MDC1 (Mediator of DNA damage checkpoint protein 1) in Equus caballus [A0A9L0SYF0]

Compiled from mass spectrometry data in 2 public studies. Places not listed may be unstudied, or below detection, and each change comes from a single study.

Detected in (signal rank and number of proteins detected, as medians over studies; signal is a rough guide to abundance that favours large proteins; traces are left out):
- left ventricle  #1100 of 4500 (1 study)
- right ventricle  #1200 of 4600 (1 study)
- right atrium  #1300 of 4800 (1 study)
- left atrium  #1300 of 4500 (1 study)
- superficial digital flexor tendon  #2100 of 4600 (1 study)
- deep digital flexor tendon  #2300 of 3900 (1 study)
- common digital extensor tendon  #2700 of 3800 (1 study)

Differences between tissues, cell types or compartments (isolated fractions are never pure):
- superficial digital flexor tendon vs common digital extensor tendon — Equus caballus — 1.6× higher (n=19)